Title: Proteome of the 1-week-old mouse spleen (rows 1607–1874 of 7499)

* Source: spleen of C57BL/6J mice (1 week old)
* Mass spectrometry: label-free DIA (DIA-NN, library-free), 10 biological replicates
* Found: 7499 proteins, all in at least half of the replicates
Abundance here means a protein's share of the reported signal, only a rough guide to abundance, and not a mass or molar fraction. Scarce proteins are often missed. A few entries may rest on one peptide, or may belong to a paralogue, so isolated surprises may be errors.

1607. Glrx – Glutaredoxin-1 [Q9QUH0] [48 ppm]
1608. Ranbp10 – Ran-binding protein 10 [Q6VN19] [48 ppm]
1609. Ncaph – Condensin complex subunit 2 [Q8C156] [48 ppm]
1610. Akap12 – A-kinase anchor protein 12 [Q9WTQ5] [48 ppm]
1611. Tmsb4x – Thymosin beta-4 [P20065] [48 ppm]
1612. Smap1 – Stromal membrane-associated protein 1 [Q91VZ6] [48 ppm]
1613. Apoa4 – Apolipoprotein A-IV [P06728] [48 ppm]
1614. Dis3l – DIS3-like exonuclease 1 [Q8C0S1] [48 ppm]
1615. Cstf2 – Cleavage stimulation factor subunit 2 [Q8BIQ5] [48 ppm]
1616. Gtf2i – General transcription factor II-I [Q9ESZ8] [48 ppm]
1617. Cd81 – CD81 antigen [P35762] [48 ppm]
1618. Hp – Haptoglobin [Q61646] [48 ppm]
1619. Cavin1 – Caveolae-associated protein 1 [O54724] [48 ppm]
1620. Gatad2a – Transcriptional repressor p66 alpha [Q8CHY6] [48 ppm]
1621. Gusb – Beta-glucuronidase [P12265] [48 ppm]
1622. Ahcyl1 – S-adenosylhomocysteine hydrolase-like protein 1 [Q80SW1] [48 ppm]
1623. Tm9sf2 – Transmembrane 9 superfamily member 2 [P58021] [48 ppm]
1624. Npl – N-acetylneuraminate lyase [Q9DCJ9] [48 ppm]
1625. Jpt1 – Jupiter microtubule associated homolog 1 [P97825] [48 ppm]
1626. Ndufb1 – NADH dehydrogenase [ubiquinone] 1 beta subcomplex subunit 1 [P0DN34] [48 ppm]
1627. Ccar2 – Cell cycle and apoptosis regulator protein 2 [Q8VDP4] [48 ppm]
1628. Xpo7 – Exportin-7 [Q9EPK7] [48 ppm]
1629. Gdi1 – Rab GDP dissociation inhibitor alpha [P50396] [48 ppm]
1630. Bzw2 – eIF5-mimic protein 1 [Q91VK1] [47 ppm]
1631. Tpx2 – Targeting protein for Xklp2 [A2APB8] [47 ppm]
1632. Kpna6 – Importin subunit alpha-7 [O35345] [47 ppm]
1633. Ptgr3 – Prostaglandin reductase-3 [Q8BGC4] [47 ppm]
1634. Col24a1 – Collagen alpha-1(XXIV) chain [Q30D77] [47 ppm, seen in 8 of 10]
1635. Ube2z – Ubiquitin-conjugating enzyme E2 Z [Q3UE37] [47 ppm]
1636. Tbcb – Tubulin-folding cofactor B [Q9D1E6] [47 ppm]
1637. Hspa14 – Heat shock 70 kDa protein 14 [Q99M31] [47 ppm]
1638. Mapk3 – Mitogen-activated protein kinase 3 [Q63844] [47 ppm]
1639. Ik – Protein Red [Q9Z1M8] [47 ppm]
1640. Malt1 – Mucosa-associated lymphoid tissue lymphoma translocation protein 1 homolog [Q2TBA3] [47 ppm]
1641. Col6a2 – Collagen alpha-2(VI) chain [Q02788] [47 ppm]
1642. Trip12 – E3 ubiquitin-protein ligase TRIP12 [G5E870] [47 ppm]
1643. Calb2 – Calretinin [Q08331] [47 ppm, seen in 8 of 10]
1644. Sun2 – SUN domain-containing protein 2 [Q8BJS4] [47 ppm]
1645. Hras – GTPase HRas [Q61411] [47 ppm]
1646. Cks1b – Cyclin-dependent kinases regulatory subunit 1 [P61025] [47 ppm]
1647. Ankfy1 – Rabankyrin-5 [Q810B6] [47 ppm]
1648. Cast – Calpastatin [P51125] [47 ppm]
1649. Sec23ip – SEC23-interacting protein [Q6NZC7] [47 ppm]
1650. Ctps1 – CTP synthase 1 [P70698] [47 ppm]
1651. Kif5b – Kinesin-1 heavy chain [Q61768] [47 ppm]
1652. Myof – Myoferlin [Q69ZN7] [47 ppm]
1653. Rab5a – Ras-related protein Rab-5A [Q9CQD1] [46 ppm]
1654. Gata1 – Erythroid transcription factor [P17679] [46 ppm]
1655. Nup62 – Nuclear pore glycoprotein p62 [Q63850] [46 ppm]
1656. Huwe1 – E3 ubiquitin-protein ligase HUWE1 [Q7TMY8] [46 ppm]
1657. Prkcd – Protein kinase C delta type [P28867] [46 ppm]
1658. Prrc2c – Protein PRRC2C [Q3TLH4] [46 ppm]
1659. Acsl6 – Long-chain-fatty-acid--CoA ligase 6 [Q91WC3] [46 ppm]
1660. Xrcc5 – X-ray repair cross-complementing protein 5 [P27641] [46 ppm]
1661. Pbrm1 – Protein polybromo-1 [Q8BSQ9] [46 ppm]
1662. Plpbp – Pyridoxal phosphate homeostasis protein [Q9Z2Y8] [46 ppm]
1663. S100a4 – Protein S100-A4 [P07091] [46 ppm]
1664. Lypla1 – Acyl-protein thioesterase 1 [P97823] [46 ppm]
1665. Cr1l – Complement component receptor 1-like protein [Q64735] [46 ppm]
1666. Ighm – Immunoglobulin heavy constant mu [P01872] [46 ppm]
1667. H2-Q7 – H-2 class I histocompatibility antigen, Q7 alpha chain [P14429] [46 ppm]
1668. Sugt1 – Protein SGT1 homolog [Q9CX34] [46 ppm]
1669. Trappc3 – Trafficking protein particle complex subunit 3 [O55013] [46 ppm]
1670. Dnttip1 – Deoxynucleotidyltransferase terminal-interacting protein 1 [Q99LB0] [46 ppm]
1671. Lgals3 – Galectin-3 [P16110] [46 ppm]
1672. Usp39 – Ubiquitin carboxyl-terminal hydrolase 39 [Q3TIX9] [46 ppm]
1673. Hnrnpll – Heterogeneous nuclear ribonucleoprotein L-like [Q921F4] [46 ppm]
1674. Myef2 – Myelin expression factor 2 [Q8C854] [46 ppm]
1675. Fam50a – Protein FAM50A [Q9WV03] [46 ppm]
1676. Eci2 – Enoyl-CoA delta isomerase 2 [Q9WUR2] [46 ppm]
1677. Tmco1 – Calcium load-activated calcium channel [Q921L3] [46 ppm]
1678. Psmb10 – Proteasome subunit beta type-10 [O35955] [46 ppm]
1679. Alox12 – Polyunsaturated fatty acid lipoxygenase ALOX12 [P39655] [46 ppm]
1680. G3bp2 – Ras GTPase-activating protein-binding protein 2 [P97379] [45 ppm]
1681. Sec23a – Protein transport protein Sec23A [Q01405] [45 ppm]
1682. Prkaa1 – 5'-AMP-activated protein kinase catalytic subunit alpha-1 [Q5EG47] [45 ppm]
1683. P10404 – MLV-related proviral Env polyprotein [45 ppm]
1684. Erlin2 – Erlin-2 [Q8BFZ9] [45 ppm]
1685. Ndufs4 – NADH dehydrogenase [ubiquinone] iron-sulfur protein 4, mitochondrial [Q9CXZ1] [45 ppm]
1686. Gtf2f2 – General transcription factor IIF subunit 2 [Q8R0A0] [45 ppm]
1687. Ccdc25 – Coiled-coil domain-containing protein 25 [Q78PG9] [45 ppm]
1688. Ehbp1l1 – EH domain-binding protein 1-like protein 1 [Q99MS7] [45 ppm]
1689. Endod1 – Endonuclease domain-containing 1 protein [Q8C522] [45 ppm]
1690. Polr3f – DNA-directed RNA polymerase III subunit RPC6 [Q921X6] [45 ppm]
1691. Pola2 – DNA polymerase alpha subunit B [P33611] [45 ppm]
1692. Ufc1 – Ubiquitin-fold modifier-conjugating enzyme 1 [Q9CR09] [45 ppm]
1693. Gss – Glutathione synthetase [P51855] [45 ppm]
1694. Rnaseh2b – Ribonuclease H2 subunit B [Q80ZV0] [45 ppm]
1695. Acaa1a – 3-ketoacyl-CoA thiolase A, peroxisomal [Q921H8] [45 ppm]
1696. Bola1 – BolA-like protein 1 [Q9D8S9] [45 ppm]
1697. Ubl4a – Ubiquitin-like protein 4A [P21126] [45 ppm]
1698. Tomm34 – Mitochondrial import receptor subunit TOM34 [Q9CYG7] [45 ppm]
1699. Polr2b – DNA-directed RNA polymerase II subunit RPB2 [Q8CFI7] [45 ppm]
1700. Gm2a – Ganglioside GM2 activator [Q60648] [45 ppm]
1701. Asf1a – Histone chaperone ASF1A [Q9CQE6] [45 ppm]
1702. Sdhc – Succinate dehydrogenase cytochrome b560 subunit, mitochondrial [Q9CZB0] [45 ppm]
1703. Nhp2 – H/ACA ribonucleoprotein complex subunit 2 [Q9CRB2] [45 ppm]
1704. Mtco1 – Cytochrome c oxidase subunit 1 [P00397] [45 ppm]
1705. Serf2 – Small EDRK-rich factor 2 [P84102] [45 ppm]
1706. Apbb1ip – Amyloid beta A4 precursor protein-binding family B member 1-interacting protein [Q8R5A3] [45 ppm]
1707. Lima1 – LIM domain and actin-binding protein 1 [Q9ERG0] [45 ppm]
1708. Wdr12 – Ribosome biogenesis protein WDR12 [Q9JJA4] [45 ppm]
1709. Srsf4 – Serine/arginine-rich splicing factor 4 [Q8VE97] [45 ppm]
1710. Cul4a – Cullin-4A [Q3TCH7] [45 ppm]
1711. Hexa – Beta-hexosaminidase subunit alpha [P29416] [44 ppm]
1712. Kif2a – Kinesin-like protein KIF2A [P28740] [44 ppm]
1713. Ago2 – Protein argonaute-2 [Q8CJG0] [44 ppm]
1714. Ctnnbl1 – Beta-catenin-like protein 1 [Q9CWL8] [44 ppm]
1715. Col6a1 – Collagen alpha-1(VI) chain [Q04857] [44 ppm]
1716. Sf3b5 – Splicing factor 3B subunit 5 [Q923D4] [44 ppm]
1717. Vps25 – Vacuolar protein-sorting-associated protein 25 [Q9CQ80] [44 ppm]
1718. Ddias – DNA damage-induced apoptosis suppressor protein [Q6NZG4] [44 ppm]
1719. P06344 – H-2 class II histocompatibility antigen, A-U beta chain [44 ppm]
1720. Muc6 – Mucin-6 [Q80T03] [44 ppm]
1721. Acad9 – Complex I assembly factor ACAD9, mitochondrial [Q8JZN5] [44 ppm]
1722. Jpt2 – Jupiter microtubule associated homolog 2 [Q6PGH2] [44 ppm]
1723. Mpdu1 – Mannose-P-dolichol utilization defect 1 protein [Q9R0Q9] [44 ppm]
1724. Echs1 – Enoyl-CoA hydratase, mitochondrial [Q8BH95] [44 ppm]
1725. Tomm40 – Mitochondrial import receptor subunit TOM40 homolog [Q9QYA2] [44 ppm]
1726. Capn2 – Calpain-2 catalytic subunit [O08529] [44 ppm]
1727. Smap2 – Stromal membrane-associated protein 2 [Q7TN29] [44 ppm]
1728. Rab37 – Ras-related protein Rab-37 [Q9JKM7] [44 ppm]
1729. Psmg1 – Proteasome assembly chaperone 1 [Q9JK23] [44 ppm]
1730. Magt1 – Dolichyl-diphosphooligosaccharide--protein glycosyltransferase subunit MAGT1 [Q9CQY5] [44 ppm]
1731. Wbp11 – WW domain-binding protein 11 [Q923D5] [44 ppm]
1732. Kifc1 – Kinesin-like protein KIFC1 [Q9QWT9] [44 ppm]
1733. Ndufb4 – NADH dehydrogenase [ubiquinone] 1 beta subcomplex subunit 4 [Q9CQC7] [44 ppm]
1734. Arrb1 – Beta-arrestin-1 [Q8BWG8] [44 ppm]
1735. Zranb2 – Zinc finger Ran-binding domain-containing protein 2 [Q9R020] [44 ppm]
1736. Stt3b – Dolichyl-diphosphooligosaccharide--protein glycosyltransferase subunit STT3B [Q3TDQ1] [44 ppm]
1737. Stab2 – Stabilin-2 [Q8R4U0] [44 ppm]
1738. Gapvd1 – GTPase-activating protein and VPS9 domain-containing protein 1 [Q6PAR5] [44 ppm]
1739. Gclc – Glutamate--cysteine ligase catalytic subunit [P97494] [44 ppm]
1740. Eef1e1 – Eukaryotic translation elongation factor 1 epsilon-1 [Q9D1M4] [44 ppm]
1741. Naa50 – N-alpha-acetyltransferase 50 [Q6PGB6] [43 ppm]
1742. Slc25a21 – Mitochondrial 2-oxodicarboxylate carrier [Q8BZ09] [43 ppm]
1743. Ccs – Copper chaperone for superoxide dismutase [Q9WU84] [43 ppm]
1744. Fhl1 – Four and a half LIM domains protein 1 [P97447] [43 ppm]
1745. Basp1 – Brain acid soluble protein 1 [Q91XV3] [43 ppm]
1746. Ap3b1 – AP-3 complex subunit beta-1 [Q9Z1T1] [43 ppm]
1747. Nup214 – Nuclear pore complex protein Nup214 [Q80U93] [43 ppm]
1748. Clpp – ATP-dependent Clp protease proteolytic subunit, mitochondrial [O88696] [43 ppm]
1749. Lgals3bp – Galectin-3-binding protein [Q07797] [43 ppm]
1750. Rnpep – Aminopeptidase B [Q8VCT3] [43 ppm]
1751. Itgb3 – Integrin beta-3 [O54890] [43 ppm]
1752. Lpp – Lipoma-preferred partner homolog [Q8BFW7] [43 ppm]
1753. Mob4 – MOB-like protein phocein [Q6PEB6] [43 ppm]
1754. Smarcd1 – SWI/SNF-related matrix-associated actin-dependent regulator of chromatin subfamily D member 1 [Q61466] [43 ppm]
1755. Bag2 – BAG family molecular chaperone regulator 2 [Q91YN9] [43 ppm]
1756. Tbp – TATA-box-binding protein [P29037] [43 ppm]
1757. Cd9 – CD9 antigen [P40240] [43 ppm]
1758. Snx6 – Sorting nexin-6 [Q6P8X1] [43 ppm]
1759. Pepd – Xaa-Pro dipeptidase [Q11136] [43 ppm]
1760. Flnb – Filamin-B [Q80X90] [43 ppm]
1761. Psmg2 – Proteasome assembly chaperone 2 [Q9EST4] [43 ppm]
1762. Ppic – Peptidyl-prolyl cis-trans isomerase C [P30412] [43 ppm]
1763. Mtdh – Protein LYRIC [Q80WJ7] [43 ppm]
1764. Srp68 – Signal recognition particle subunit SRP68 [Q8BMA6] [43 ppm]
1765. Fam98b – Protein FAM98B [Q80VD1] [43 ppm]
1766. Lnpep – Leucyl-cystinyl aminopeptidase [Q8C129] [43 ppm]
1767. Creb1 – Cyclic AMP-responsive element-binding protein 1 [Q01147] [43 ppm]
1768. Bcl2l13 – Bcl-2-like protein 13 [P59017] [43 ppm]
1769. Swap70 – Switch-associated protein 70 [Q6A028] [43 ppm]
1770. Frg1 – Protein FRG1 [P97376] [43 ppm]
1771. Abcb9 – ABC-type oligopeptide transporter ABCB9 [Q9JJ59] [42 ppm]
1772. Sorbs2 – Sorbin and SH3 domain-containing protein 2 [Q3UTJ2] [42 ppm]
1773. Arpc5l – Actin-related protein 2/3 complex subunit 5-like protein [Q9D898] [42 ppm]
1774. Gfm1 – Elongation factor G, mitochondrial [Q8K0D5] [42 ppm]
1775. Gtf3c1 – General transcription factor 3C polypeptide 1 [Q8K284] [42 ppm]
1776. Tor1aip1 – Torsin-1A-interacting protein 1 [Q921T2] [42 ppm]
1777. Ndufa3 – NADH dehydrogenase [ubiquinone] 1 alpha subcomplex subunit 3 [Q9CQ91] [42 ppm]
1778. Parvb – Beta-parvin [Q9ES46] [42 ppm]
1779. Hck – Tyrosine-protein kinase HCK [P08103] [42 ppm]
1780. Ndufa12 – NADH dehydrogenase [ubiquinone] 1 alpha subcomplex subunit 12 [Q7TMF3] [42 ppm]
1781. Lamtor2 – Ragulator complex protein LAMTOR2 [Q9JHS3] [42 ppm]
1782. Supt4h1a/Supt4h1b – Transcription elongation factor SPT4-A [P63271] [42 ppm]
1783. Timm9 – Mitochondrial import inner membrane translocase subunit Tim9 [Q9WV98] [42 ppm]
1784. Plrg1 – Pleiotropic regulator 1 [Q922V4] [42 ppm]
1785. Cdk16 – Cyclin-dependent kinase 16 [Q04735] [42 ppm]
1786. Erap1 – Endoplasmic reticulum aminopeptidase 1 [Q9EQH2] [42 ppm]
1787. Sacm1l – Phosphatidylinositol-3-phosphatase SAC1 [Q9EP69] [42 ppm]
1788. Por – NADPH--cytochrome P450 reductase [P37040] [42 ppm]
1789. Scarb2 – Lysosome membrane protein 2 [O35114] [42 ppm]
1790. Ndufs6 – NADH dehydrogenase [ubiquinone] iron-sulfur protein 6, mitochondrial [P52503] [42 ppm]
1791. Rnft2 – RING finger and transmembrane domain-containing protein 2 [Q3UF64] [42 ppm]
1792. Pals2 – Protein PALS2 [Q9JLB0] [42 ppm]
1793. Pak1ip1 – p21-activated protein kinase-interacting protein 1 [Q9DCE5] [42 ppm]
1794. Lmo7 – LIM domain only 7 [E9PYF4] [42 ppm]
1795. Tsfm – Elongation factor Ts, mitochondrial [Q9CZR8] [42 ppm]
1796. Coch – Cochlin [Q62507] [42 ppm]
1797. Ndufa6 – NADH dehydrogenase [ubiquinone] 1 alpha subcomplex subunit 6 [Q9CQZ5] [42 ppm]
1798. Aip – AH receptor-interacting protein [O08915] [42 ppm]
1799. Asph – Aspartyl/asparaginyl beta-hydroxylase [Q8BSY0] [42 ppm]
1800. Atp2b4 – Plasma membrane calcium-transporting ATPase 4 [Q6Q477] [42 ppm]
1801. Prxl2b – Prostamide/prostaglandin F synthase [Q9DB60] [42 ppm]
1802. Bcas2 – Pre-mRNA-splicing factor SPF27 [Q9D287] [42 ppm]
1803. Chmp3 – Charged multivesicular body protein 3 [Q9CQ10] [42 ppm]
1804. Lpcat3 – Lysophospholipid acyltransferase 5 [Q91V01] [42 ppm]
1805. Tspan33 – Tetraspanin-33 [Q8R3S2] [42 ppm]
1806. Cd68 – Macrosialin [P31996] [42 ppm]
1807. Clns1a – Methylosome subunit pICln [Q61189] [42 ppm]
1808. Mycbp – c-Myc-binding protein [Q9EQS3] [41 ppm]
1809. Cpsf3 – Cleavage and polyadenylation specificity factor subunit 3 [Q9QXK7] [41 ppm]
1810. Prkar2b – cAMP-dependent protein kinase type II-beta regulatory subunit [P31324] [41 ppm]
1811. Pola1 – DNA polymerase alpha catalytic subunit [P33609] [41 ppm]
1812. Sart1 – U4/U6.U5 tri-snRNP-associated protein 1 [Q9Z315] [41 ppm]
1813. Ube2o – (E3-independent) E2 ubiquitin-conjugating enzyme UBE2O [Q6ZPJ3] [41 ppm]
1814. Emilin1 – EMILIN-1 [Q99K41] [41 ppm]
1815. Bud31 – Protein BUD31 homolog [Q6PGH1] [41 ppm]
1816. Ighg2b – Immunoglobulin heavy constant gamma 2B [P01867] [41 ppm]
1817. Vill – Villin-like protein [Q91YD6] [41 ppm, seen in 8 of 10]
1818. Rnaseh2a – Ribonuclease H2 subunit A [Q9CWY8] [41 ppm]
1819. Abcg2 – Broad substrate specificity ATP-binding cassette transporter ABCG2 [Q7TMS5] [41 ppm]
1820. Micos10 – MICOS complex subunit Mic10 [Q7TNS2] [41 ppm]
1821. Edc4 – Enhancer of mRNA-decapping protein 4 [Q3UJB9] [41 ppm]
1822. Pym1 – Partner of Y14 and mago [Q8CHP5] [41 ppm]
1823. Tns1 – Tensin-1 [E9Q0S6] [41 ppm]
1824. Wasf2 – Actin-binding protein WASF2 [Q8BH43] [41 ppm]
1825. Lin7c – Protein lin-7 homolog C [O88952] [41 ppm]
1826. Sart3 – Spliceosome associated factor 3, U4/U6 recycling protein [Q9JLI8] [41 ppm]
1827. H2-Ob – Histocompatibility 2, O region beta locus [A0A494BB12] [41 ppm, seen in 9 of 10]
1828. Coa7 – Cytochrome c oxidase assembly factor 7 [Q921H9] [41 ppm]
1829. Agtr2 – Type-2 angiotensin II receptor [P35374] [41 ppm]
1830. Polr2e – DNA-directed RNA polymerases I, II, and III subunit RPABC1 [Q80UW8] [41 ppm]
1831. Dnm1 – Dynamin-1 [P39053] [41 ppm]
1832. H6pd – GDH/6PGL endoplasmic bifunctional protein [Q8CFX1] [41 ppm]
1833. Cops5 – COP9 signalosome complex subunit 5 [O35864] [41 ppm]
1834. Sf3b4 – Splicing factor 3B subunit 4 [Q8QZY9] [41 ppm]
1835. Eif2b5 – Translation initiation factor eIF2B subunit epsilon [Q8CHW4] [41 ppm]
1836. Nat10 – RNA cytidine acetyltransferase [Q8K224] [40 ppm]
1837. Wdr5 – WD repeat-containing protein 5 [P61965] [40 ppm]
1838. Ncbp2 – Nuclear cap-binding protein subunit 2 [Q9CQ49] [40 ppm]
1839. Purb – Transcriptional regulator protein Pur-beta [O35295] [40 ppm]
1840. Acot7 – Cytosolic acyl coenzyme A thioester hydrolase [Q91V12] [40 ppm]
1841. Sorbs1 – Sorbin and SH3 domain-containing protein 1 [Q62417] [40 ppm]
1842. Etfdh – Electron transfer flavoprotein-ubiquinone oxidoreductase, mitochondrial [Q921G7] [40 ppm]
1843. Tapbp – Tapasin [Q9R233] [40 ppm]
1844. Myo15a – Unconventional myosin-XV [Q9QZZ4] [40 ppm]
1845. Ncbp1 – Nuclear cap-binding protein subunit 1 [Q3UYV9] [40 ppm]
1846. Cfl2 – Cofilin-2 [P45591] [40 ppm]
1847. Faf1 – FAS-associated factor 1 [P54731] [40 ppm]
1848. Ctnnd1 – Catenin delta-1 [P30999] [40 ppm]
1849. Vamp5 – Vesicle-associated membrane protein 5 [Q9Z2P8] [40 ppm]
1850. Fam162a – Protein FAM162A [Q9D6U8] [40 ppm]
1851. Olfml2a – Olfactomedin-like protein 2A [Q8BHP7] [40 ppm, seen in 9 of 10]
1852. Cmpk2 – UMP-CMP kinase 2, mitochondrial [Q3U5Q7] [40 ppm]
1853. Cntn1 – Contactin-1 [P12960] [40 ppm, seen in 7 of 10]
1854. Stk24 – Serine/threonine-protein kinase 24 [Q99KH8] [40 ppm]
1855. Dnajb11 – DnaJ homolog subfamily B member 11 [Q99KV1] [40 ppm]
1856. Slc1a5 – Neutral amino acid transporter B(0) [P51912] [40 ppm]
1857. Zmpste24 – CAAX prenyl protease 1 homolog [Q80W54] [40 ppm]
1858. Twf1 – Twinfilin-1 [Q91YR1] [40 ppm]
1859. Sec11a – Signal peptidase complex catalytic subunit SEC11A [Q9R0P6] [40 ppm]
1860. Mgll – Monoglyceride lipase [O35678] [40 ppm]
1861. Sec23b – Protein transport protein Sec23B [Q9D662] [40 ppm]
1862. Stxbp2 – Syntaxin-binding protein 2 [Q64324] [40 ppm]
1863. Rbm17 – Splicing factor 45 [Q8JZX4] [40 ppm]
1864. Micos13 – MICOS complex subunit MIC13 [Q8R404] [40 ppm]
1865. Plbd1 – Phospholipase B-like 1 [Q8VCI0] [40 ppm]
1866. Aif1 – Allograft inflammatory factor 1 [O70200] [40 ppm]
1867. Ndufa5 – NADH dehydrogenase [ubiquinone] 1 alpha subcomplex subunit 5 [Q9CPP6] [40 ppm]
1868. Bacc1 – BPTF-associated chromatin complex component 1 [Q9DCT6] [39 ppm]
1869. Uso1 – General vesicular transport factor p115 [Q9Z1Z0] [39 ppm]
1870. Shmt1 – Serine hydroxymethyltransferase, cytosolic [P50431] [39 ppm]
1871. Usp9x – Ubiquitin carboxyl-terminal hydrolase 9X [P70398] [39 ppm]
1872. Ppme1 – Protein phosphatase methylesterase 1 [Q8BVQ5] [39 ppm]
1873. Atg3 – Ubiquitin-like-conjugating enzyme ATG3 [Q9CPX6] [39 ppm]
1874. Cd19 – B-lymphocyte antigen CD19 [P25918] [39 ppm]